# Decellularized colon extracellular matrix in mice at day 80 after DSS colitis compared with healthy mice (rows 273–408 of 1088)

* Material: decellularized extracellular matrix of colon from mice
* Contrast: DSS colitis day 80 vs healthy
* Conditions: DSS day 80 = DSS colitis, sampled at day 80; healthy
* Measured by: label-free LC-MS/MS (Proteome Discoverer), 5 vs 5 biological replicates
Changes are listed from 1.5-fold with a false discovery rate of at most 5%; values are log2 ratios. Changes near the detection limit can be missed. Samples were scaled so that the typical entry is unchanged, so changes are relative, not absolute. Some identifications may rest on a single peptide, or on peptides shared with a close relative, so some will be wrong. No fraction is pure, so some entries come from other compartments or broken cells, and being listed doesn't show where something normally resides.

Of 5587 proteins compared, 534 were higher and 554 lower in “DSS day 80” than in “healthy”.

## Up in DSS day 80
{"Gene": "Limd2", "Protein name": "LIM domain-containing protein 2", "Log2 ratio": "+1.8", "Consistent replicates": "5/5", "q": 0.001}
{"Gene": "Cd248", "Protein name": "Endosialin", "Log2 ratio": "+1.8", "Consistent replicates": "5/5", "q": 0.0008}
{"Gene": "Acot7", "Protein name": "Cytosolic acyl coenzyme A thioester hydrolase", "Log2 ratio": "+1.8", "Consistent replicates": "5/5", "q": 0.04}
{"Gene": "Slc25a21", "Protein name": "Mitochondrial 2-oxodicarboxylate carrier", "Log2 ratio": "+1.8", "Consistent replicates": "5/5", "q": 0.03}
{"Gene": "Taf1", "Protein name": "Transcription initiation factor TFIID subunit 1", "Log2 ratio": "+1.8", "Consistent replicates": "5/5", "q": 0.0002}
{"Gene": "Rnf6", "Protein name": "E3 ubiquitin-protein ligase RNF6", "Log2 ratio": "+1.8", "Consistent replicates": "5/5", "q": 0.0009}
{"Gene": "Atxn2", "Protein name": "Ataxin-2", "Log2 ratio": "+1.8", "Consistent replicates": "5/5", "q": 0.0004}
{"Gene": "Brk1", "Protein name": "Protein BRICK1", "Log2 ratio": "+1.8", "Consistent replicates": "5/5", "q": 0.003}
{"Gene": "Ctsa", "Protein name": "Lysosomal protective protein", "Log2 ratio": "+1.8", "Consistent replicates": "5/5", "q": 0.005}
{"Gene": "Mical3", "Protein name": "[F-actin]-monooxygenase MICAL3", "Log2 ratio": "+1.8", "Consistent replicates": "5/5", "q": 0.0002}
{"Gene": "Traf3ip2", "Protein name": "E3 ubiquitin ligase TRAF3IP2", "Log2 ratio": "+1.8", "Consistent replicates": "5/5", "q": 0.002}
{"Gene": "P01631", "Protein name": "Ig kappa chain V-II region 26-10", "Log2 ratio": "+1.7", "Consistent replicates": "5/5", "q": 0.007}
{"Gene": "Phc3", "Protein name": "Polyhomeotic-like protein 3", "Log2 ratio": "+1.7", "Consistent replicates": "5/5", "q": 0.002}
{"Gene": "Vim", "Protein name": "Vimentin", "Log2 ratio": "+1.7", "Consistent replicates": "5/5", "q": 0.0002}
{"Gene": "Bst1", "Protein name": "ADP-ribosyl cyclase/cyclic ADP-ribose hydrolase 2", "Log2 ratio": "+1.7", "Consistent replicates": "5/5", "q": 0.006}
{"Gene": "Yeats2", "Protein name": "YEATS domain-containing protein 2", "Log2 ratio": "+1.7", "Consistent replicates": "5/5", "q": 0.003}
{"Gene": "Sec23b", "Protein name": "Protein transport protein Sec23B", "Log2 ratio": "+1.7", "Consistent replicates": "5/5", "q": 0.0006}
{"Gene": "Nifk", "Protein name": "MKI67 FHA domain-interacting nucleolar phosphoprotein", "Log2 ratio": "+1.7", "Consistent replicates": "5/5", "q": 0.0006}
{"Gene": "Runx2", "Protein name": "Runt-related transcription factor 2", "Log2 ratio": "+1.7", "Consistent replicates": "5/5", "q": 0.03}
{"Gene": "Sugt1", "Protein name": "Protein SGT1 homolog", "Log2 ratio": "+1.7", "Consistent replicates": "5/5", "q": 0.02}
{"Gene": "Znf706", "Protein name": "Zinc finger protein 706", "Log2 ratio": "+1.7", "Consistent replicates": "5/5", "q": 0.004}
{"Gene": "Ighg1", "Protein name": "Ig gamma-1 chain C region, membrane-bound form", "Log2 ratio": "+1.7", "Consistent replicates": "5/5", "q": 0.02}
{"Gene": "Snrnp40", "Protein name": "U5 small nuclear ribonucleoprotein 40 kDa protein", "Log2 ratio": "+1.7", "Consistent replicates": "5/5", "q": 0.02}
{"Gene": "Cpsf2", "Protein name": "Cleavage and polyadenylation specificity factor subunit 2", "Log2 ratio": "+1.7", "Consistent replicates": "5/5", "q": 0.003}
{"Gene": "Snap25", "Protein name": "Synaptosomal-associated protein 25", "Log2 ratio": "+1.7", "Consistent replicates": "5/5", "q": 0.02}
{"Gene": "Kif13a", "Protein name": "Kinesin-like protein KIF13A", "Log2 ratio": "+1.7", "Consistent replicates": "5/5", "q": 0.0007}
{"Gene": "Cct7", "Protein name": "T-complex protein 1 subunit eta", "Log2 ratio": "+1.7", "Consistent replicates": "5/5", "q": 0.004}
{"Gene": "Cep55", "Protein name": "Centrosomal protein of 55 kDa", "Log2 ratio": "+1.7", "Consistent replicates": "5/5", "q": 0.01}
{"Gene": "Mutyh", "Protein name": "Adenine DNA glycosylase", "Log2 ratio": "+1.7", "Consistent replicates": "5/5", "q": 0.0007}
{"Gene": "Rpl7a", "Protein name": "Large ribosomal subunit protein eL8", "Log2 ratio": "+1.6", "Consistent replicates": "5/5", "q": 0.002}
{"Gene": "Smarcd2", "Protein name": "SWI/SNF-related matrix-associated actin-dependent regulator of chromatin subfamily D member 2", "Log2 ratio": "+1.6", "Consistent replicates": "5/5", "q": 0.001}
{"Gene": "Tmpo", "Protein name": "Lamina-associated polypeptide 2, isoforms beta/delta/epsilon/gamma", "Log2 ratio": "+1.6", "Consistent replicates": "5/5", "q": 0.009}
{"Gene": "Zdbf2", "Protein name": "DBF4-type zinc finger-containing protein 2 homolog", "Log2 ratio": "+1.6", "Consistent replicates": "5/5", "q": 0.004}
{"Gene": "Endod1", "Protein name": "Endonuclease domain-containing 1 protein", "Log2 ratio": "+1.6", "Consistent replicates": "5/5", "q": 0.004}
{"Gene": "Nsd1", "Protein name": "Histone-lysine N-methyltransferase, H3 lysine-36 specific", "Log2 ratio": "+1.6", "Consistent replicates": "5/5", "q": 0.006}
{"Gene": "Map3k21", "Protein name": "Mitogen-activated protein kinase kinase kinase 21", "Log2 ratio": "+1.6", "Consistent replicates": "5/5", "q": 0.005}
{"Gene": "Gcdh", "Protein name": "Glutaryl-CoA dehydrogenase, mitochondrial", "Log2 ratio": "+1.6", "Consistent replicates": "5/5", "q": 0.0009}
{"Gene": "Prdm10", "Protein name": "PR domain zinc finger protein 10", "Log2 ratio": "+1.6", "Consistent replicates": "5/5", "q": 0.01}
{"Gene": "H3c1", "Protein name": "Histone H3.1", "Log2 ratio": "+1.6", "Consistent replicates": "5/5", "q": 0.0003}
{"Gene": "Rbm5", "Protein name": "RNA-binding protein 5", "Log2 ratio": "+1.6", "Consistent replicates": "5/5", "q": 0.008}
{"Gene": "Serpind1", "Protein name": "Heparin cofactor 2", "Log2 ratio": "+1.6", "Consistent replicates": "5/5", "q": 0.03}
{"Gene": "Bst2", "Protein name": "Bone marrow stromal antigen 2", "Log2 ratio": "+1.6", "Consistent replicates": "5/5", "q": 0.001}
{"Gene": "Lgals3", "Protein name": "Galectin-3", "Log2 ratio": "+1.6", "Consistent replicates": "5/5", "q": 0.006}
{"Gene": "Arpc5l", "Protein name": "Actin-related protein 2/3 complex subunit 5-like protein", "Log2 ratio": "+1.6", "Consistent replicates": "5/5", "q": 0.004}
{"Gene": "Rrp7a", "Protein name": "Ribosomal RNA-processing protein 7 homolog A", "Log2 ratio": "+1.6", "Consistent replicates": "5/5", "q": 0.01}
{"Gene": "Crtc3", "Protein name": "CREB-regulated transcription coactivator 3", "Log2 ratio": "+1.6", "Consistent replicates": "5/5", "q": 0.003}
{"Gene": "Riok1", "Protein name": "Serine/threonine-protein kinase RIO1", "Log2 ratio": "+1.6", "Consistent replicates": "5/5", "q": 0.003}
{"Gene": "Eif2d", "Protein name": "Eukaryotic translation initiation factor 2D", "Log2 ratio": "+1.6", "Consistent replicates": "5/5", "q": 0.008}
{"Gene": "Zc3h12d", "Protein name": "Probable ribonuclease ZC3H12D", "Log2 ratio": "+1.6", "Consistent replicates": "5/5", "q": 0.002}
{"Gene": "Otud7a", "Protein name": "OTU domain-containing protein 7A", "Log2 ratio": "+1.6", "Consistent replicates": "5/5", "q": 0.009}
{"Gene": "Dffb", "Protein name": "DNA fragmentation factor subunit beta", "Log2 ratio": "+1.6", "Consistent replicates": "5/5", "q": 0.04}
{"Gene": "Rps14", "Protein name": "Small ribosomal subunit protein uS11", "Log2 ratio": "+1.6", "Consistent replicates": "5/5", "q": 0.0004}
{"Gene": "Itih1", "Protein name": "Inter-alpha-trypsin inhibitor heavy chain H1", "Log2 ratio": "+1.5", "Consistent replicates": "5/5", "q": 0.001}
{"Gene": "Lair1", "Protein name": "Leukocyte-associated immunoglobulin-like receptor 1", "Log2 ratio": "+1.5", "Consistent replicates": "5/5", "q": 0.01}
{"Gene": "Ube2l3", "Protein name": "Ubiquitin-conjugating enzyme E2 L3", "Log2 ratio": "+1.5", "Consistent replicates": "5/5", "q": 0.02}
{"Gene": "Rbm4", "Protein name": "RNA-binding protein 4", "Log2 ratio": "+1.5", "Consistent replicates": "5/5", "q": 0.02}
{"Gene": "Ighm", "Protein name": "Immunoglobulin heavy constant mu", "Log2 ratio": "+1.5", "Consistent replicates": "5/5", "q": 0.01}
{"Gene": "Rrp1b", "Protein name": "Ribosomal RNA processing protein 1 homolog B", "Log2 ratio": "+1.5", "Consistent replicates": "3/3", "q": 0.04}
{"Gene": "Rai1", "Protein name": "Retinoic acid-induced protein 1", "Log2 ratio": "+1.5", "Consistent replicates": "5/5", "q": 0.04}
{"Gene": "Plcb3", "Protein name": "1-phosphatidylinositol 4,5-bisphosphate phosphodiesterase beta-3", "Log2 ratio": "+1.5", "Consistent replicates": "5/5", "q": 0.003}
{"Gene": "H2-Q10", "Protein name": "H-2 class I histocompatibility antigen, Q10 alpha chain", "Log2 ratio": "+1.5", "Consistent replicates": "5/5", "q": 0.007}
{"Gene": "Slc33a1", "Protein name": "Acetyl-coenzyme A transporter 1", "Log2 ratio": "+1.5", "Consistent replicates": "5/5", "q": 0.04}
{"Gene": "Slc25a22", "Protein name": "Mitochondrial glutamate carrier 1", "Log2 ratio": "+1.5", "Consistent replicates": "5/5", "q": 0.04}
{"Gene": "Lcp1", "Protein name": "Plastin-2", "Log2 ratio": "+1.5", "Consistent replicates": "5/5", "q": 0.006}
{"Gene": "Bach1", "Protein name": "Transcription regulator protein BACH1", "Log2 ratio": "+1.5", "Consistent replicates": "5/5", "q": 0.04}
{"Gene": "Glrx3", "Protein name": "Glutaredoxin-3", "Log2 ratio": "+1.5", "Consistent replicates": "5/5", "q": 0.04}
{"Gene": "Wiz", "Protein name": "Protein Wiz", "Log2 ratio": "+1.5", "Consistent replicates": "5/5", "q": 0.03}
{"Gene": "P01680", "Protein name": "Ig kappa chain V-IV region S107B", "Log2 ratio": "+1.5", "Consistent replicates": "5/5", "q": 0.01}

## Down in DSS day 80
{"Gene": "Egln1", "Protein": "Egl nine homolog 1", "Log2 ratio": -1.8, "Consistent replicates": "5/5", "q": 0.02}
{"Gene": "Cpap", "Protein": "Centrosomal P4.1-associated protein", "Log2 ratio": -1.8, "Consistent replicates": "5/5", "q": 0.009}
{"Gene": "Txlna", "Protein": "Alpha-taxilin", "Log2 ratio": -1.8, "Consistent replicates": "5/5", "q": 0.04}
{"Gene": "Kiaa2013", "Protein": "Uncharacterized protein KIAA2013", "Log2 ratio": -1.8, "Consistent replicates": "5/5", "q": 0.005}
{"Gene": "Nnt", "Protein": "NAD(P) transhydrogenase, mitochondrial", "Log2 ratio": -1.8, "Consistent replicates": "5/5", "q": 0.01}
{"Gene": "Tp53bp2", "Protein": "Apoptosis-stimulating of p53 protein 2", "Log2 ratio": -1.8, "Consistent replicates": "5/5", "q": 0.002}
{"Gene": "Map3k6", "Protein": "Mitogen-activated protein kinase kinase kinase 6", "Log2 ratio": -1.7, "Consistent replicates": "5/5", "q": 0.002}
{"Gene": "Scg2", "Protein": "Secretogranin-2", "Log2 ratio": -1.7, "Consistent replicates": "5/5", "q": 0.01}
{"Gene": "Crtc2", "Protein": "CREB-regulated transcription coactivator 2", "Log2 ratio": -1.7, "Consistent replicates": "5/5", "q": 0.04}
{"Gene": "Taok1", "Protein": "Serine/threonine-protein kinase TAO1", "Log2 ratio": -1.7, "Consistent replicates": "5/5", "q": 0.004}
{"Gene": "Yars2", "Protein": "Tyrosine--tRNA ligase, mitochondrial", "Log2 ratio": -1.7, "Consistent replicates": "5/5", "q": 0.0007}
{"Gene": "Baz2b", "Protein": "Bromodomain adjacent to zinc finger domain protein 2B", "Log2 ratio": -1.7, "Consistent replicates": "5/5", "q": 0.01}
{"Gene": "Ptprn2", "Protein": "Receptor-type tyrosine-protein phosphatase N2", "Log2 ratio": -1.7, "Consistent replicates": "5/5", "q": 0.01}
{"Gene": "Lamb3", "Protein": "Laminin subunit beta-3", "Log2 ratio": -1.7, "Consistent replicates": "5/5", "q": 0.001}
{"Gene": "Anxa4", "Protein": "Annexin A4", "Log2 ratio": -1.7, "Consistent replicates": "4/4", "q": 0.008}
{"Gene": "Hook2", "Protein": "Protein Hook homolog 2", "Log2 ratio": -1.7, "Consistent replicates": "5/5", "q": 0.0005}
{"Gene": "Sh3bp1", "Protein": "SH3 domain-binding protein 1", "Log2 ratio": -1.7, "Consistent replicates": "5/5", "q": 0.008}
{"Gene": "Lama3", "Protein": "Laminin subunit alpha-3", "Log2 ratio": -1.7, "Consistent replicates": "5/5", "q": 0.001}
{"Gene": "Matn3", "Protein": "Matrilin-3", "Log2 ratio": -1.7, "Consistent replicates": "5/5", "q": 0.004}
{"Gene": "Ldlrap1", "Protein": "Low density lipoprotein receptor adapter protein 1", "Log2 ratio": -1.7, "Consistent replicates": "5/5", "q": 0.006}
{"Gene": "Col2a1", "Protein": "Collagen alpha-1(II) chain", "Log2 ratio": -1.7, "Consistent replicates": "5/5", "q": 0.03}
{"Gene": "Lrrc57", "Protein": "Leucine-rich repeat-containing protein 57", "Log2 ratio": -1.7, "Consistent replicates": "5/5", "q": 0.008}
{"Gene": "Ephx1", "Protein": "Epoxide hydrolase 1", "Log2 ratio": -1.7, "Consistent replicates": "5/5", "q": 0.005}
{"Gene": "Galk2", "Protein": "N-acetylgalactosamine kinase", "Log2 ratio": -1.7, "Consistent replicates": "5/5", "q": 0.04}
{"Gene": "Prdx4", "Protein": "Peroxiredoxin-4", "Log2 ratio": -1.7, "Consistent replicates": "5/5", "q": 0.004}
{"Gene": "C1qbp", "Protein": "Complement component 1 Q subcomponent-binding protein, mitochondrial", "Log2 ratio": -1.7, "Consistent replicates": "5/5", "q": 0.004}
{"Gene": "Polr2h", "Protein": "DNA-directed RNA polymerases I, II, and III subunit RPABC3", "Log2 ratio": -1.7, "Consistent replicates": "5/5", "q": 0.03}
{"Gene": "Cpe", "Protein": "Carboxypeptidase E", "Log2 ratio": -1.7, "Consistent replicates": "5/5", "q": 0.007}
{"Gene": "Anp32e", "Protein": "Acidic leucine-rich nuclear phosphoprotein 32 family member E", "Log2 ratio": -1.7, "Consistent replicates": "5/5", "q": 0.001}
{"Gene": "Mark3", "Protein": "MAP/microtubule affinity-regulating kinase 3", "Log2 ratio": -1.6, "Consistent replicates": "4/4", "q": 0.01}
{"Gene": "Gstm1", "Protein": "Glutathione S-transferase Mu 1", "Log2 ratio": -1.6, "Consistent replicates": "5/5", "q": 0.0009}
{"Gene": "Tgfbi", "Protein": "Transforming growth factor-beta-induced protein ig-h3", "Log2 ratio": -1.6, "Consistent replicates": "5/5", "q": 0.0009}
{"Gene": "Fhip1b", "Protein": "FHF complex subunit HOOK-interacting protein 1B", "Log2 ratio": -1.6, "Consistent replicates": "5/5", "q": 0.05}
{"Gene": "Sepsecs", "Protein": "O-phosphoseryl-tRNA(Sec) selenium transferase", "Log2 ratio": -1.6, "Consistent replicates": "5/5", "q": 0.002}
{"Gene": "Lamc2", "Protein": "Laminin subunit gamma-2", "Log2 ratio": -1.6, "Consistent replicates": "5/5", "q": 0.006}
{"Gene": "Calb2", "Protein": "Calretinin", "Log2 ratio": -1.6, "Consistent replicates": "4/4", "q": 0.02}
{"Gene": "Ccny", "Protein": "Cyclin-Y", "Log2 ratio": -1.6, "Consistent replicates": "4/4", "q": 0.003}
{"Gene": "Igf1r", "Protein": "Insulin-like growth factor 1 receptor", "Log2 ratio": -1.6, "Consistent replicates": "5/5", "q": 0.002}
{"Gene": "Dnajc25", "Protein": "DnaJ homolog subfamily C member 25", "Log2 ratio": -1.6, "Consistent replicates": "5/5", "q": 0.005}
{"Gene": "Qki", "Protein": "KH domain-containing RNA-binding protein QKI", "Log2 ratio": -1.6, "Consistent replicates": "5/5", "q": 0.0001}
{"Gene": "Ptk7", "Protein": "Inactive tyrosine-protein kinase 7", "Log2 ratio": -1.6, "Consistent replicates": "5/5", "q": 0.007}
{"Gene": "Gbp3", "Protein": "Guanylate-binding protein 3", "Log2 ratio": -1.6, "Consistent replicates": "3/3", "q": 0.04}
{"Gene": "Insc", "Protein": "Protein inscuteable homolog", "Log2 ratio": -1.6, "Consistent replicates": "5/5", "q": 0.02}
{"Gene": "Gsto1", "Protein": "Glutathione S-transferase omega-1", "Log2 ratio": -1.6, "Consistent replicates": "5/5", "q": 0.002}
{"Gene": "Eif2ak2", "Protein": "Interferon-induced, double-stranded RNA-activated protein kinase", "Log2 ratio": -1.6, "Consistent replicates": "5/5", "q": 0.002}
{"Gene": "Cherp", "Protein": "Calcium homeostasis endoplasmic reticulum protein", "Log2 ratio": -1.6, "Consistent replicates": "5/5", "q": 0.0003}
{"Gene": "Erf", "Protein": "ETS domain-containing transcription factor ERF", "Log2 ratio": -1.6, "Consistent replicates": "4/4", "q": 0.05}
{"Gene": "Rnf185", "Protein": "E3 ubiquitin-protein ligase RNF185", "Log2 ratio": -1.6, "Consistent replicates": "5/5", "q": 0.03}
{"Gene": "Ptprg", "Protein": "Receptor-type tyrosine-protein phosphatase gamma", "Log2 ratio": -1.6, "Consistent replicates": "5/5", "q": 0.009}
{"Gene": "Tjap1", "Protein": "Tight junction-associated protein 1", "Log2 ratio": -1.6, "Consistent replicates": "5/5", "q": 0.004}
{"Gene": "Reep3", "Protein": "Receptor expression-enhancing protein 3", "Log2 ratio": -1.6, "Consistent replicates": "5/5", "q": 0.02}
{"Gene": "Gspt1", "Protein": "Eukaryotic peptide chain release factor GTP-binding subunit ERF3A", "Log2 ratio": -1.6, "Consistent replicates": "5/5", "q": 0.003}
{"Gene": "Lrrc17", "Protein": "Leucine-rich repeat-containing protein 17", "Log2 ratio": -1.6, "Consistent replicates": "5/5", "q": 0.02}
{"Gene": "Tent4a", "Protein": "Terminal nucleotidyltransferase 4A", "Log2 ratio": -1.6, "Consistent replicates": "3/3", "q": 0.01}
{"Gene": "E0CYV9", "Protein": "Uncharacterized protein C4orf54 homolog", "Log2 ratio": -1.5, "Consistent replicates": "4/4", "q": 0.005}
{"Gene": "Ate1", "Protein": "Arginyl-tRNA--protein transferase 1", "Log2 ratio": -1.5, "Consistent replicates": "5/5", "q": 0.005}
{"Gene": "Crtac1", "Protein": "Cartilage acidic protein 1", "Log2 ratio": -1.5, "Consistent replicates": "4/4", "q": 0.02}
{"Gene": "Podxl", "Protein": "Podocalyxin", "Log2 ratio": -1.5, "Consistent replicates": "5/5", "q": 0.01}
{"Gene": "Apex1", "Protein": "DNA repair nuclease/redox regulator APEX1", "Log2 ratio": -1.5, "Consistent replicates": "5/5", "q": 0.009}
{"Gene": "Bcl2", "Protein": "Apoptosis regulator Bcl-2", "Log2 ratio": -1.5, "Consistent replicates": "4/4", "q": 0.02}
{"Gene": "Eeig2", "Protein": "EEIG family member 2", "Log2 ratio": -1.5, "Consistent replicates": "5/5", "q": 0.005}
{"Gene": "Nudcd3", "Protein": "NudC domain-containing protein 3", "Log2 ratio": -1.5, "Consistent replicates": "5/5", "q": 0.002}
{"Gene": "Prkg1", "Protein": "cGMP-dependent protein kinase 1", "Log2 ratio": -1.5, "Consistent replicates": "5/5", "q": 0.0007}
{"Gene": "Zfand1", "Protein": "AN1-type zinc finger protein 1", "Log2 ratio": -1.5, "Consistent replicates": "4/4", "q": 0.03}
{"Gene": "Ipo5", "Protein": "Importin-5", "Log2 ratio": -1.5, "Consistent replicates": "5/5", "q": 0.008}
{"Gene": "Mfhas1", "Protein": "Malignant fibrous histiocytoma-amplified sequence 1 homolog", "Log2 ratio": -1.5, "Consistent replicates": "5/5", "q": 0.04}
{"Gene": "Tor3a", "Protein": "Torsin-3A", "Log2 ratio": -1.5, "Consistent replicates": "5/5", "q": 0.003}
{"Gene": "Tkt", "Protein": "Transketolase", "Log2 ratio": -1.5, "Consistent replicates": "5/5", "q": 0.02}